# PA14_66090 (Putative toluene tolerance protein), Pseudomonas aeruginosa

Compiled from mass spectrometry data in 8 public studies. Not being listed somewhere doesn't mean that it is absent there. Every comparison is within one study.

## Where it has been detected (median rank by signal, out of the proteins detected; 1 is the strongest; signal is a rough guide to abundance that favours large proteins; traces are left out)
* cultured cells [no. 1400 of 2600 (7 studies, 980 to 2100)]

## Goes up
* Pseudomonas aeruginosa UCBPP-PA14 cells in MOPS minimal medium | nutrient-replete growth vs 48 h nitrogen starvation | 1.8× (n=4)
* Pseudomonas aeruginosa PA14 liquid cultures | 3 h vs 1 h of growth | 1.5× (n=4)